## Vps37d (Vacuolar protein sorting-associated protein 37D), Mus musculus

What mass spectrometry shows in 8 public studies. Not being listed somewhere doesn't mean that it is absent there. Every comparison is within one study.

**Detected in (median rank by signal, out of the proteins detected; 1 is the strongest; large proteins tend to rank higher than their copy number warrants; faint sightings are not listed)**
primary neurons  #3200 of 9200 (1 study)
NIH-3T3 cells  #3000 of 5700 (1 study)
cortical neurons  #4500 of 8600 (1 study)
brain  #5900 of 9400 (1 study)

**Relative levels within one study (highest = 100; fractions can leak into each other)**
fractions of 4T1 cells: small extracellular vesicles 100, large extracellular vesicles 2

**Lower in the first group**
mouse embryonic fibroblasts and early iPSC colonies during reprogramming with Yamanaka factors; day 3 vs day 0 of reprogramming, wild-type: 1.7-fold (n=3)
mouse embryonic fibroblasts and early iPSC colonies during reprogramming with Yamanaka factors; day 3 vs day 0 of reprogramming, CYLD-deficient: 1.6-fold (n=3)

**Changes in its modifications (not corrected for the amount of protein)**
S15 phosphorylation (Q810I0): hippocampus of adult male C57BL/6N mice; pilocarpine-induced status epilepticus vs mock treatment, both 24 h after, diazepam given to both: 1.3-fold lower (n=4)
S15 phosphorylation (Q810I0): quiescent primary lung fibroblasts from mice, grown to confluence in culture; 450 mOsm/l medium vs 350 mOsm/l control, both at 37 °C: 2.4-fold lower (n=2)
S15 phosphorylation (Q810I0): quiescent primary lung fibroblasts from mice, grown to confluence in culture; 32 °C vs 37 °C, both in 350 mOsm/l medium: 1.8-fold lower (n=2)